Title: Leishmania donovani Plectin (LDBPK_210920)

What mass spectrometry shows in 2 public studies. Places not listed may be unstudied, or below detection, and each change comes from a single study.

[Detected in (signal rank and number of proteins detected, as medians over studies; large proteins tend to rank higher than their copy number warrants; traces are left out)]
- axenic amastigotes	no. 950 of 2500 (1 study)
- cultured cells	no. 1700 of 5800 (2 studies, 950 to 2400)

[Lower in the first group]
- 48 h putrescine starvation vs putrescine-supplemented 0 h, in Leishmania donovani ornithine decarboxylase deletion (del-odc) promastigotes: 1.4× (n=3)